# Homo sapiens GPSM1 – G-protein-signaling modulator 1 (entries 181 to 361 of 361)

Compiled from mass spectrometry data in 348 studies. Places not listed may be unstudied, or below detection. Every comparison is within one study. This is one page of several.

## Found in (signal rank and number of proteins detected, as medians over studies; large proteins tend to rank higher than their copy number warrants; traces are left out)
* pancreatic cancer cells; rank 4300 of 7000 (2 studies)
* Flp-In 293 cells; rank 4400 of 7700 (1 study)
* embryonic stem cells; rank 4800 of 9000 (3 studies, 4700 to 5300)
* Hep3B2.1-7 cells; rank 4100 of 6600 (1 study)
* glioblastoma; rank 4700 of 8300 (2 studies, 4200 to 5100)
* T47D cells; rank 4300 of 6900 (1 study)
* SK-MEL-28 cells; rank 5400 of 11000 (1 study)
* induced pluripotent stem cells; rank 4600 of 7900 (5 studies, 3800 to 5400)
* cardiac endothelial cells; rank 4800 of 8400 (1 study)
* hepatic stellate cells; rank 4200 of 6400 (1 study)
* HT-1080 cells; rank 5000 of 8900 (1 study)
* tumor; rank 4200 of 6200 (1 study)
* MDA-MB-231 cells; rank 4800 of 8200 (6 studies, 3000 to 6300)
* germinal vesicle oocytes; rank 4100 of 6000 (1 study)
* KBM-7 cells; rank 4600 of 7500 (1 study)
* iPSC-derived midbrain progenitor cells; rank 4300 of 6700 (1 study)
* K562 cells; rank 4700 of 7600 (6 studies, 3500 to 5300)
* RKO cells; rank 4500 of 7000 (3 studies, 2200 to 4700)
* HCT116 cells; rank 5100 of 9000 (3 studies, 3600 to 6600)
* endothelial colony forming cells; rank 4900 of 8300 (1 study)
* BLM cells; rank 4800 of 7700 (1 study)
* WM239A cells; rank 4700 of 7200 (1 study)
* A549 cells (Homo sapiens with Influenza A virus); rank 5200 of 8800 (2 studies, 4700 to 5800)
* fibroblasts (Homo sapiens with Human betaherpesvirus 5); rank 4600 of 6900 (1 study)
* NCI-H1975 cells; rank 5000 of 7900 (1 study)
* PC-3 cells; rank 5100 of 8300 (2 studies, 5000 to 5300)
* LNCaP cells; rank 4900 of 7600 (2 studies, 4300 to 5500)
* Jurkat cells; rank 4900 of 7600 (4 studies, 4800 to 5100)
* synovial membrane; rank 4700 of 7000 (1 study)
* MelJuSo cells; rank 4600 of 6700 (1 study)
* urothelial cells; rank 5100 of 7500 (1 study)
* urothelial cells (Homo sapiens with BK polyomavirus); rank 5200 of 7500 (1 study)
* NCI-H2030 cells; rank 5400 of 7900 (1 study)
* HAP1 cells; rank 5600 of 8300 (2 studies, 4900 to 6300)
* LPS141 cells; rank 5600 of 8200 (1 study)
* head and neck squamous cell carcinoma tumor; rank 6300 of 9200 (1 study)
* MDA-MB-468 cells; rank 7300 of 11000 (1 study)

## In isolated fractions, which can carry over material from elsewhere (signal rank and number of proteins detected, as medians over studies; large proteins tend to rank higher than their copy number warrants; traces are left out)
* MCF-12F cells, mitochondria; rank 230 of 2100 (1 study)
* cerebral cortex, sarkosyl-insoluble fraction; rank 300 of 1800 (1 study)
* angular gyrus, sarkosyl-insoluble fraction; rank 650 of 7500 (1 study)
* iPSC-derived motor neurons, synaptosomes; rank 840 of 3300 (1 study)
* fetal cortex cerebroids, soluble ECM fraction; rank 780 of 2800 (1 study)
* fibroblasts, cytosol; rank 1200 of 6100 (1 study)
* LAPC-4 cells, extracellular vesicles; rank 1200 of 5600 (1 study)
* fibroblasts, cytosol (Homo sapiens with Murine respirovirus); rank 1200 of 5900 (1 study)
* retinal pigment epithelium, mitochondria-enriched fraction; rank 1200 of 4100 (1 study)
* IMR-90 cells, insoluble fraction; rank 1800 of 7300 (1 study)

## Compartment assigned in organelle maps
* cytosol; U2OS cells, Flp-In 293 cells, HEK293 cells, SGBS adipocytes, SGBS preadipocytes
* dense cytosol; MRC-5 cells, fibroblasts

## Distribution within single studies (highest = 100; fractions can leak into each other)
* bone cancer cell lines 100, pleura cancer cell lines 77, autonomic ganglia cancer cell lines 71, soft tissue cancer cell lines 66, down to upper aerodigestive tract cancer cell lines 21
* HCC1187 cells 100, MCF7 cells 48, HCC1569 cells 47, BT-549 cells 46, down to SK-BR-3 cells 22
* MDA-MB-157 cells 100, T47D cells 63, HCC38 cells 59, MCF7 cells 55, down to CAL-51 cells 31
* foreskin fibroblasts 100, embryoid bodies 61, induced pluripotent stem cells 30
* foreskin fibroblasts 100, embryoid bodies 49, embryonic stem cells 44
* A375 cells 100, G-361 cells 48, SK-MEL-1 cells 48, SH-4 cells 42, down to SK-MEL-3 cells 33
* ALL-PO cells 100, 380 cells 67, 697 cells 62, RCH-ACV cells 60, down to CCRF-SB cells 8
* iPSC-derived endothelial cells 100, HUVEC 70, induced pluripotent stem cells 15
* HEK293T cells 100, SK-N-AS cells 94, CAL-33 cells 44, Jurkat cells 42
* SNU-182 cells 100, PH5CH hepatocytes 69, HuH-6 cells 19, Hep3B cells 15, down to HuH-1 cells 1
* MIA PaCa-2 cells 100, PANC-1 cells 43, SW1990 cells 20, HPAC cells 7, down to Panc 10.05 cells 5
* SNU-182 cells 100, PH5CH cells 69, PH5CH-LTm cells 61, PH5CM-LTb1 cells 45, down to HuH-1 cells 1
* fractions of neural stem cells: cytosol 100, whole 80, nucleus 41

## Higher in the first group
* human 22Rv1 prostate cancer cells vs human RWPE-1 benign prostate epithelial cells; 22Rv1 prostate cancer cells vs benign RWPE-1 cells, both in MEM: 2.8× (n=3)
* brain microvessels isolated from post-mortem human cortex; development group (neonates and infants) vs children and adults: 6.9× (n=10)
* human cerebral organoids derived from stem cells; day 43 vs day 0 of differentiation: 1.6× (n=4)
* human cerebral organoids derived from stem cells; day 70 vs day 0 of differentiation: 1.7× (n=4)
* human cerebral organoids derived from stem cells; day 120 vs day 0 of differentiation: 1.7× (n=4)
* cortical neurons differentiated from human induced pluripotent stem cells vs neural progenitor cells differentiated from human induced pluripotent stem cells; neurons vs neural progenitor cells: 3.1× (n=6)
* 10-week cortical organoids differentiated from human induced pluripotent stem cells vs human induced pluripotent stem cells (UCLiOO017-A-1 line); cortical organoids (IDMA medium) vs undifferentiated iPSCs: 26× (n=3)
* 10-week cortical organoids differentiated from human induced pluripotent stem cells vs human induced pluripotent stem cells (UCLiOO017-A-1 line); cortical organoids (BrainPhys medium) vs undifferentiated iPSCs: 21× (n=3)
* human neural stem cells differentiated in culture for 14 days vs human neural stem cells in culture; 14 days of differentiation (PBS) vs undifferentiated: 2.1× (n=3)
* embryoid bodies differentiated from human hi12 iPSCs vs human hi12 induced pluripotent stem cells; embryoid bodies vs iPSCs: 2× (n=3)
* embryoid bodies differentiated from human H9 embryonic stem cells vs human H9 embryonic stem cells; embryoid body differentiation vs undifferentiated stem cells: 1.4× (n=3)
* crude chromatin fraction of human HEK293 cells; heat shock vs control: 2.7× (n=3)
* crude chromatin fraction of human HEK293 cells; heat shock followed by recovery vs control: 1.7× (n=3)
* human HEK293T cells; DMAC1 knockout vs wild type: 1.8× (n=3)
* human HEK293T cells; NDUFA8 knockout vs wild type: 1.5× (n=3)
* human HEK293T cells; NDUFAF4 knockout vs wild type: 1.7× (n=3)
* human HEK293T cells; NDUFB3 knockout vs wild type: 1.7× (n=3)
* human HEK293T cells; ATP5PD knockout vs wild type: 1.6× (n=3)
* induced hepatocytes differentiated from human iPSCs in culture vs human induced pluripotent stem cells; induced hepatocytes vs iPSCs, both control: quantified only in iHep control (n=5)
* human hiPSC-derived Ngn2-induced neurons vs human hiPSCs; Ngn2-induced neurons (18 days) vs hiPSCs: 8.1× (n=2)
* H9 human embryonic stem cells differentiating into induced neurons by NGN2 induction; day 2 vs day 0 of neuronal differentiation: 1.3× (n=2)
* H9 human embryonic stem cells differentiating into induced neurons by NGN2 induction; day 4 vs day 0 of neuronal differentiation: 1.7× (n=2)
* H9 human embryonic stem cells differentiating into induced neurons by NGN2 induction; day 6 vs day 0 of neuronal differentiation: 2.4× (n=2)
* H9 human embryonic stem cells differentiating into induced neurons by NGN2 induction; day 8 vs day 0 of neuronal differentiation: 3.3× (n=2); this study has 2 more such comparisons
* human iPSC-derived NGN2-induced glial-free excitatory neurons (igNeurons) differentiated from iPSCs; 9 days of differentiation vs undifferentiated iPSCs: 39× (n=3)
* human iPSC-derived NGN2-induced glial-free excitatory neurons (igNeurons) differentiated from iPSCs; day 40 neurons vs undifferentiated iPSCs: 47× (n=3)
* human iPSC-derived cells carrying doxycycline-inducible NGN2, cultured feeder-free; day 7 of neuronal induction vs undifferentiated iPSCs: 19× (n=3)
* human iPSC-derived cells carrying doxycycline-inducible NGN2, cultured feeder-free; day 14 of neuronal induction vs undifferentiated iPSCs: 24× (n=3)
* human iPSC-derived endothelial cells vs human induced pluripotent stem cells; iPSC-derived endothelial cells (day 21) vs undifferentiated iPSCs: 6.5× (n=3)
* human KOLF2.1J iPSCs differentiated into neurons in culture; day 3 of neuronal differentiation vs undifferentiated iPSCs: 1.6× (n=5)
* human KOLF2.1J iPSCs differentiated into neurons in culture; day 7 of neuronal differentiation vs undifferentiated iPSCs: 2.6× (n=5)
* human KOLF2.1J iPSCs differentiated into neurons in culture; day 10 of neuronal differentiation vs undifferentiated iPSCs: 5× (n=5)
* human KOLF2.1J iPSCs differentiated into neurons in culture; day 14 of neuronal differentiation vs undifferentiated iPSCs: 6.3× (n=5); this study has 2 more such comparisons
* human NGN3-inducible iPSC-derived neurons (NGN3m line) differentiated in culture; day 5 vs day 3 of doxycycline-induced NGN3 differentiation: 1.7× (n=3)
* human K029A melanoma cells; chronic BRAF-inhibitor resistant vs parental, both DMSO-treated: 2.5× (n=3)
* human LNCaP prostate cancer cells vs human RWPE-1 benign prostate epithelial cells; LNCaP prostate cancer cells vs benign RWPE-1 cells, both in MEM: 1.9× (n=3)
* human LUHMES cells differentiated towards neurons in culture; day 15 of differentiation vs day 0, wild type: 5× (n=3)
* human MCF7 breast cancer cells; long-term estrogen-deprived (LTED) cells in their own estrogen-free medium vs parental cells in normal medium: 1.6× (n=3)
* human MDA-MB-231 breast cancer cells; palbociclib (7 days) vs DMSO, in serum-containing medium: 1.7× (n=2)
* human MDA-MB-231 breast cancer cells; palbociclib (7 days) vs DMSO, serum-free medium for the last 24 h: 1.5× (n=3)
* human MHH-ES-1 Ewing sarcoma cells with doxycycline-inducible EWSR1-FLI1 shRNA; doxycycline-induced EWSR1-FLI1 knockdown vs untreated: 1.6× (n=3)
* human iPSC-derived patterned motor neurons; differentiation time point 10 vs time point 1: 4.2× (n=2)
* human PC3 prostate cancer cells vs human RWPE-1 benign prostate epithelial cells; PC3 prostate cancer cells vs benign RWPE-1 cells, both in MEM: 2.4× (n=3)
* human ReNcell neural stem cells differentiated into neurons; day 8 vs day 0 of neuronal induction, 2D culture: 1.4× (n=2)
* human ReNcell neural stem cells differentiated into neurons; day 18 vs day 0 of neuronal induction, 2D culture: 1.4× (n=2)
* human SU-DHL-6 diffuse large B cell lymphoma cells; EZH2 inhibitor vs DMSO: 1.5× (n=4)
* human SU-DHL-6 diffuse large B cell lymphoma cells; DOT1L inhibitor plus EZH2 inhibitor vs DMSO: 1.5× (n=4)
* human SW620 colorectal adenocarcinoma cells vs human SW480 colorectal adenocarcinoma cells; SW620 vs SW480 cells: 1.6× (n=3)
* human THP-1 cells; Semliki Forest virus infection vs mock: 4.7× (n=4)
* human U251 glioblastoma cells under continuous temozolomide treatment; temozolomide for 3 days vs untreated: 1.6× (n=5)

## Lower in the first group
* primary human brain astrocytes cultured from healthy cortical tissue; HIV-1 and SARS-CoV-2 co-infection vs mock: 1.3× (n=3)
* chromatin fraction of human BLaER1 cells; 24 h after induction vs uninduced, both DMSO vehicle: 1.9× (n=3)
* cultured human cells; covalent PIN1 inhibitor CL41 vs DMSO: 1.3× (n=2)
* human HCT116 colorectal cancer cells; BRG1 knockout after 8 months vs early time point: 1.4× (n=2)
* human HCT-116 colon cancer cells; CB039 (24 h) vs DMSO: 2.2× (n=4)
* human HCT-116 colon cancer cells; CB093 (24 h) vs DMSO: 1.7× (n=4)
* human HEK293T cells; chronic heat stress 39 °C for 1 day vs 37 °C, wild type: 1.7× (n=3)
* human HEK293T cells; MG132 vs DMSO in complete medium: 1.8× (n=4)
* human HEK293T cells; MG132 vs DMSO in cysteine-free medium: 2.5× (n=4)
* CD34-positive hematopoietic stem cells from mobilized peripheral blood of healthy donors, expanded in vitro; 14 days on 2D polystyrene vs day 0: 1.6× (n=4)
* human HFF-1 foreskin fibroblasts; HCMV infection (72 h) vs mock, in wild-type cells: 1.9× (n=4)
* human HFF-1 foreskin fibroblasts; HCMV infection (72 h) vs mock, in ZAP knockout cells: 1.6× (n=4)
* human induced pluripotent stem cells 201B7 vs human dermal fibroblasts HDF1388 in culture; iPSC 201B7 vs parental dermal fibroblasts: 1.8× (n=3)
* human iPSC-derived cardiomyocytes; day 60 vs day 5 of maturation, cTnC D65A mutant: 3.1× (n=3)
* kidney organoids differentiated from human induced pluripotent stem cells; day 34 vs day 22 of differentiation: 2.1× (n=3)
* immortalized human KM155C25 skeletal muscle satellite cells; differentiation day 3 (72 h) vs proliferating myoblasts (day -1): 1.3× (n=3)
* immortalized human KM155C25 skeletal muscle satellite cells; differentiation day 4 (96 h) vs proliferating myoblasts (day -1): 1.3× (n=3)
* human MDA-MB-231 breast cancer cells; wild-type CXCR4 overexpression vs control: 7.5× (n=3)
* primary human myotubes differentiated in culture from skeletal muscle myoblasts in serum-free medium; day 10 vs day 1 of differentiation, with IGF1: 1.7× (n=4)
* pancreatic cells differentiated in vitro from human embryonic stem cell line HUES8; day 59 duct-like organoids vs day 13 pancreatic progenitors: 2.9× (n=3)
* in vitro differentiated human SGBS adipocytes; rosiglitazone vs DMSO (8 days): 1.5× (n=3)
* human SH-SY5Y neuroblastoma cells; retinoic acid in 10% FBS for 6 days vs undifferentiated: 1.6× (n=3)
* tissue-engineered human veins; reconditioning with whole blood vs decellularized: 1.4× (n=15)
* human WERI-RB1 retinoblastoma cells; etoposide-resistant WERI-ETOR vs parental WERI-RB1: 2× (n=5)

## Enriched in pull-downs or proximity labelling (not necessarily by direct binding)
* streptavidin pull-downs of biotinylated proteins from human HEK293 cells expressing split-TurboID constructs; RAB5C-SAMM50 split-TurboID vs SAMM50 C-terminal half alone, both with Twinkle K319E expression: quantified only in RAB5C-SAMM50 split (n=4)
* anti-FLAG pull-downs from human HEK293T cells; FLAG-USP19 pull-down vs FLAG-MXRA8 pull-down: 2.5× (n=4)
* StcE E447D mucin pull-downs from human K562 leukemia cell lysate vs human K562 leukemia cell lysate; StcE E447D pull-down vs unenriched lysate: 6.9× (n=3)

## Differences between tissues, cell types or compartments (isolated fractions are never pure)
* extracellular vesicles isolated by density gradient from postmortem brain tissue of individuals with Alzheimer's disease; density fraction 8 vs fraction 1: 6× higher (n=5)
* Homo sapiens; cancer-associated fibroblasts vs cancer cell lines: 3.7× higher (n=3)
* Homo sapiens; fibroblasts vs iPSCs: 3.3× higher (n=3)
* Homo sapiens; foreskin fibroblasts vs H9 embryonic stem cells: 1.7× higher (n=3)
* Homo sapiens; foreskin fibroblasts vs HS980 embryonic stem cells: 2.3× higher (n=3)
* Homo sapiens foreskin fibroblasts; nuclear vs cytoplasmic fraction, mock-infected: 1.9× lower (n=3)
* Homo sapiens; HepG2 cells vs PH5CH hepatocytes: quantified only in PH5CH (n=3)
* Homo sapiens; HLE cells vs PH5CH hepatocytes: 22× lower (n=3)
* Homo sapiens; HUVECs vs iPSCs: 4.7× higher (n=3)
* human neural stem cells; nucleus vs whole cell input: 1.9× lower (n=4)
* human neural stem cells; nucleus vs cytosol: 2.5× lower (n=4)
* Homo sapiens; islets vs exocrine tissue, non-pregnant: 1.8× higher (n=6)

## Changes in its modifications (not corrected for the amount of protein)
* S387 phosphorylation (Q86YR5): human cardiac myocytes (HCM) in culture; 10% serum (10 min) vs untreated: 3.7× higher (n=4)
* S413 phosphorylation (Q86YR5): human BT-474 cells; 10% serum (10 min) vs untreated: 1.9× higher (n=4)
* S413 phosphorylation (Q86YR5): human cardiac myocytes (HCM) in culture; 10% serum (10 min) vs untreated: 3.2× higher (n=4)
* S413 phosphorylation (Q86YR5): human DLD-1 cells; 10% serum (10 min) vs untreated: 4.4× higher (n=4)
* S413 phosphorylation (Q86YR5): human MIA PaCa-2 cells; 10% serum (10 min) vs untreated: 2.2× higher (n=4)
* S413 phosphorylation (Q86YR5): human ML-1 cells; 10% serum (10 min) vs untreated: 2.2× higher (n=4)
* S413 phosphorylation (Q86YR5): human OVCAR-8 ovarian cancer cells; brigatinib (2.5 µM, 24 h) vs untreated: 1.9× lower (n=3)
* S445 phosphorylation (Q86YR5): human retinal pigment epithelial cells; okadaic acid vs untreated: 2.4× higher (n=3)
* S469 phosphorylation (Q86YR5): human cardiac myocytes (HCM) in culture; 10% serum (10 min) vs untreated: 28× higher (n=4)
* S471 phosphorylation (Q86YR5): human RPE1 epithelial cells; DYRK1B-SFB overexpression (doxycycline, 36 h) vs DYRK1B control line: 1.4× higher (n=2)
* S471 phosphorylation (Q86YR5): human RPE-1 retinal pigment epithelial cells; DYRK1A(WT)-SFB overexpression vs parental: 1.7× higher (n=4)
* S471 phosphorylation (Q86YR5): human RPE-1 retinal pigment epithelial cells; kinase-dead DYRK1A(K188R)-SFB vs wild-type DYRK1A-SFB overexpression: 1.8× lower (n=4)
* S471 phosphorylation (Q86YR5): human pluripotent stem cells differentiating into cerebral organoids; 4 days vs 0 min of differentiation: 1.5× higher (n=4)
* S471 phosphorylation (Q86YR5): human pluripotent stem cells differentiating into cerebral organoids; 8 days vs 0 min of differentiation: 1.8× higher (n=4)
* S492 phosphorylation (Q86YR5): human HCT116 cells; Salmonella infection (2 h) vs uninfected: 1.7× higher (n=3)
* S492 phosphorylation (Q86YR5): human MIA PaCa-2 pancreatic cancer cells; MRTX1257 (24 h) vs DMSO: 1.6× higher (n=4)
* S492 phosphorylation (Q86YR5): human OVCAR5 ovarian cancer cells; cisplatin for 24 h vs untreated, V5-CT45 cells: 1.7× lower (n=4)
* S492 phosphorylation (Q86YR5): human OVCAR-8 ovarian cancer cells; brigatinib (2.5 µM, 1 h) vs untreated: 2.7× lower (n=3)
* S492 phosphorylation (Q86YR5): human OVCAR-8 ovarian cancer cells; brigatinib (2.5 µM, 24 h) vs untreated: 2.3× lower (n=3)
* S492 phosphorylation (Q86YR5): human PANC-1 pancreatic carcinoma cells; vvDD-IL2 vaccinia virus infection vs mock: 1.4× lower (n=4)
* S493 phosphorylation (Q86YR5): human ML-1 cells; 10% serum (10 min) vs untreated: 65× lower (n=4)
* S493 phosphorylation (Q86YR5): human OVCAR5 ovarian cancer cells; cisplatin for 24 h vs untreated, V5 control cells: 2× lower (n=4)
* S493 phosphorylation (Q86YR5): human OVCAR5 ovarian cancer cells; cisplatin for 24 h vs untreated, V5-CT45 cells: 2.1× lower (n=4)
* S545 phosphorylation (Q86YR5): human HaCaT cells; 10% serum (10 min) vs untreated: 37× lower (n=4)
* S545 phosphorylation (Q86YR5): human SU-DHL-4 cells; additional 10% serum (10 min) vs untreated: 15× higher (n=4)
* S569 phosphorylation (Q86YR5): left ventricle myocardium of adult humans; advanced heart failure vs non-failing control: 3.6× lower (n=8)
* S569 phosphorylation (Q86YR5): human ML-1 cells; 10% serum (10 min) vs untreated: 2.5× higher (n=4)
* T503 phosphorylation (Q86YR5): human OVCAR-8 ovarian cancer cells; brigatinib (2.5 µM, 1 h) vs untreated: 2.3× lower (n=3)
* T503 phosphorylation (Q86YR5): human OVCAR-8 ovarian cancer cells; brigatinib (2.5 µM, 24 h) vs untreated: 1.8× lower (n=3)
* T548 phosphorylation (Q86YR5): human SU-DHL-4 cells; additional 10% serum (10 min) vs untreated: 7.8× lower (n=4)